## Irs1, Insulin receptor substrate 1 in Rattus norvegicus

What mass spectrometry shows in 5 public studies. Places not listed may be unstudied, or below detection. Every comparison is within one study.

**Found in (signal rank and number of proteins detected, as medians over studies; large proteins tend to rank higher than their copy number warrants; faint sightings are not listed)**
RCS cells	no. 1300 of 3400 (1 study)
primitive heart tube	no. 3300 of 7100 (1 study)
heart	no. 4200 of 6500 (2 studies, 3700 to 4700)
heart primordium	no. 5000 of 7200 (1 study)

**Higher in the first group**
Torin1 vs untreated, wild type [rat RCS chondrosarcoma cells]: 1.8-fold (n=4)
Torin1 vs untreated, Fam134a knockout [rat RCS chondrosarcoma cells]: 2.1-fold (n=4)
Torin1 vs untreated, Fam134a/b/c triple knockout [rat RCS chondrosarcoma cells]: 2.2-fold (n=4)
Torin1 vs untreated, Tex264 knockout [rat RCS chondrosarcoma cells]: 2.2-fold (n=4)

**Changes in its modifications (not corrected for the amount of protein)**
S1100 phosphorylation (P35570): hyperosmotic stress vs untreated [differentiated rat L6 myotubes]: 4-fold lower (n=3)
S3 phosphorylation (P35570): DNP vs untreated [differentiated rat L6 myotubes]: 1.9-fold lower (n=4)
S3 phosphorylation (P35570): hyperosmotic stress vs untreated [differentiated rat L6 myotubes]: 1.5-fold higher (n=3)
S522 and/or T525 phosphorylation (P35570): DNP vs untreated [differentiated rat L6 myotubes]: 1.5-fold lower (n=4)
S522 and/or T525 phosphorylation (P35570): hyperosmotic stress vs untreated [differentiated rat L6 myotubes]: 2.6-fold higher (n=3)
T441 and/or T448 phosphorylation (P35570): DNP vs untreated [differentiated rat L6 myotubes]: 2-fold lower (n=4)